Transcriptional regulator, LysR family (PP_3534) in Pseudomonas putida

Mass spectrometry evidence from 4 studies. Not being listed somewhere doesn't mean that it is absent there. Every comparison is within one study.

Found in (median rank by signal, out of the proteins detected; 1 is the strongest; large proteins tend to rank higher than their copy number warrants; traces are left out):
cultured cells | no. 2400 of 3700 (1 study)

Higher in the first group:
fleQ deletion vs parent strain [engineered Pseudomonas putida KT2440 strain 2162 cells]: 2.5-fold (n=4)
L-malate added to D-alanine vs D-alanine alone [engineered Pseudomonas putida KT2440 strain grown in M9 minimal medium]: 1.6-fold (n=3)
30 mM NaF vs no NaF in PP_3125 deletion [Pseudomonas putida KT2440 cells in early exponential growth]: 2-fold (n=3)
0.2 mM NaF vs no NaF in crcB deletion [Pseudomonas putida KT2440 cells in early exponential growth]: 1.9-fold (n=3)